# Proximity partners of N-terminally BirA*-tagged METTL3 in human HEK293 cells, compared with BirA* alone

METTL3 is the catalytic subunit of the main m6A RNA methyltransferase. It works as a heterodimer with METTL14 and assembles with the auxiliary factors WTAP, VIRMA, HAKAI (CBLL1), RBM15 and ZC3H13. In BioID, a bait is fused to a promiscuous biotin ligase (BirA*) that biotinylates proteins within roughly 10 nm in living cells. Biotinylated proteins are then captured on streptavidin and identified by mass spectrometry. Here BirA*-METTL3 was induced with doxycycline in HEK293 T-REx Flp-In cells alongside biotin for 24 h and compared with unfused BirA*, which sits mostly in the cytoplasm.

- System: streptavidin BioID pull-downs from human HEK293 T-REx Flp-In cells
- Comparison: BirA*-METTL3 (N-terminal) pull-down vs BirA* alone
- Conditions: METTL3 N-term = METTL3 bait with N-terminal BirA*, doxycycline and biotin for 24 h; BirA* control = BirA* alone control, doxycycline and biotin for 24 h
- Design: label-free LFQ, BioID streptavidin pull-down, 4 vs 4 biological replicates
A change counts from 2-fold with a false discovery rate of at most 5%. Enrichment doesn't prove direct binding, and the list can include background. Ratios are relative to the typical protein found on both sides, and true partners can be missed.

Of 1116 proteins compared, 82 were enriched.

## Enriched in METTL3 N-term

| Symbol | Accession | Fold |
| --- | --- | --- |
| METTL3 | Q86U44 | 63000x |
| VIRMA | Q69YN4 | 160x |
| METTL14 | Q9HCE5 | 110x |
| KIF2A | O00139 | 33x |
| YWHAE | P62258 | 12x |
| MLH1 | P40692 | 9.8x |
| ZC3H13 | Q5T200 | 8.4x |
| CBLL1 | Q75N03 | 6.1x |
| TPR | P12270 | 4.3x |
| WRNIP1 | Q96S55 | 3.7x |
| NASP | P49321 | 3.7x |
| TTF1 | Q15361 | 3.2x |
| NCBP3 | Q53F19 | 3.1x |
| TRIM33 | Q9UPN9 | 3.1x |
| YEATS2 | Q9ULM3 | 3x |
| KPNA3 | O00505 | 2.9x |
| XAB2 | Q9HCS7 | 2.8x |
| RPL37 | P61927 | 2.8x |
| DHX38 | Q92620 | 2.7x |
| SUPT5H | O00267 | 2.7x |
| YWHAB | P31946 | 2.7x |
| SRCAP | Q6ZRS2 | 2.6x |
| TP53BP1 | Q12888 | 2.6x |
| ZCCHC17 | Q9NP64 | 2.6x |
| ZRANB2 | O95218 | 2.6x |
| MGA | Q8IWI9 | 2.6x |
| PRC1/IVL/ABCF1/… | O43663 | 2.6x |
| ZSCAN18 | Q8TBC5 | 2.5x |
| NKAP | Q8N5F7 | 2.5x |
| HAT1 | O14929 | 2.5x |
| NCOR2 | Q9Y618 | 2.5x |
| DHX16 | O60231 | 2.5x |
| PABIR1 | Q96E09 | 2.4x |
| CRNKL1 | Q9BZJ0 | 2.4x |
| MFAP1 | P55081 | 2.4x |
| SYMPK | Q92797 | 2.4x |
| RP9 | Q8TA86 | 2.4x |
| PPM1G | O15355 | 2.4x |
| TSHZ3 | Q63HK5 | 2.4x |
| RNF40 | O75150 | 2.3x |
| USP28 | Q96RU2 | 2.3x |
| CIR1 | Q86X95 | 2.3x |
| ZSCAN21 | Q9Y5A6 | 2.3x |
| TASOR2 | Q5VWN6 | 2.3x |
| NELFCD | Q8IXH7 | 2.3x |
| PPP4R3A | Q6IN85 | 2.3x |
| ZBTB21 | Q9ULJ3 | 2.3x |
| SIN3B | O75182 | 2.3x |
| LYAR | Q9NX58 | 2.3x |
| RPL13A/RPL13AP3 | P40429 | 2.3x |
| TAF3 | Q5VWG9 | 2.2x |
| POLA1 | P09884 | 2.2x |
| RPA1 | P27694 | 2.2x |
| GTF3C4 | Q9UKN8 | 2.2x |
| MAX | P61244 | 2.2x |
| LEO1 | Q8WVC0 | 2.2x |
| SALL2 | Q9Y467 | 2.2x |
| CHD8 | Q9HCK8 | 2.2x |
| PPIG | Q13427 | 2.2x |
| MSH6 | P52701 | 2.2x |
| SET/SETSIP | Q01105 | 2.2x |
| RNF113A | O15541 | 2.2x |
| TFIP11 | Q9UBB9 | 2.2x |
| ZBTB10 | Q96DT7 | 2.1x |
| TAF1 | P21675 | 2.1x |
| ZNF830 | Q96NB3 | 2.1x |
| CCDC174 | Q6PII3 | 2.1x |
| MTA2 | O94776 | 2.1x |
| PPIL4 | Q8WUA2 | 2.1x |
| SRRM2 | Q9UQ35 | 2.1x |
| KIAA1143 | Q96AT1 | 2x |
| CCAR2 | Q8N163 | 2x |
| CD2BP2 | O95400 | 2x |
| MTA1 | Q13330 | 2x |
| DNAJC8 | O75937 | 2x |
| RPL27 | P61353 | 2x |
| CHD1 | O14646 | 2x |
| ZCCHC8 | Q6NZY4 | 2x |

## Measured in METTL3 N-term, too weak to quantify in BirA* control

| Gene name | Accession | Replicates detected |
| --- | --- | --- |
| SHROOM3 | Q8TF72 | 4/4 |
| STAT5B/STAT5A | P51692 | 4/4 |
| EYA3 | Q99504 | 4/4 |
| YWHAZ | P63104 | 4/4 |

The strongest enrichments beyond the bait itself are the METTL3 writer-complex members VIRMA and METTL14, and the other members ZC3H13 and the E3 ligase Hakai (CBLL1) are also enriched. Because the control ligase is largely cytoplasmic while METTL3 is nuclear, nuclear proteins in general are favoured in this comparison. Some of the modest hits may therefore reflect compartment rather than specific proximity.